**RAD23A – UV excision repair protein RAD23 in Equus caballus**

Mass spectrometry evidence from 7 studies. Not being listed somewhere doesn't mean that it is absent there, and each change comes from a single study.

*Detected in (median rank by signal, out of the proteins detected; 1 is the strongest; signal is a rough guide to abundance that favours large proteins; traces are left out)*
- left atrium [#640 of 3100 (3 studies, 280 to 2000)]
- right atrium [#1100 of 3900 (2 studies, 590 to 1600)]
- right ventricle [#1400 of 4600 (1 study)]
- left ventricle [#1300 of 3600 (2 studies, 750 to 1800)]
- superficial digital flexor tendon [#1500 of 4600 (1 study)]
- deep digital flexor tendon [#1500 of 3900 (1 study)]
- articular cartilage [#1400 of 3000 (1 study)]
- common digital extensor tendon [#1700 of 3800 (1 study)]
- endometrium [#1300 of 2000 (1 study)]
- myofibroblasts [#1700 of 3200 (1 study)]